Zea mays WHY1 – Single-stranded DNA-binding protein WHY1, chloroplastic

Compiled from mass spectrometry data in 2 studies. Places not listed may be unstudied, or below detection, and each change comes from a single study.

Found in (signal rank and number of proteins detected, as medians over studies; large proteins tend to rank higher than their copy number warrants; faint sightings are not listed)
- leaf	no. 660 of 1500 (1 study)

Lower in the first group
- low nitrogen (10% N) vs high nitrogen (100% N) — leaves of popcorn inbred line P2 (high nitrogen use efficiency) at V6 stage — 1.9-fold (n=3)
- PEG osmotic stress vs control in sensitive line — leaves of popcorn maize seedlings of the osmotic-sensitive inbred line 1877-3 — 2.7-fold (n=3)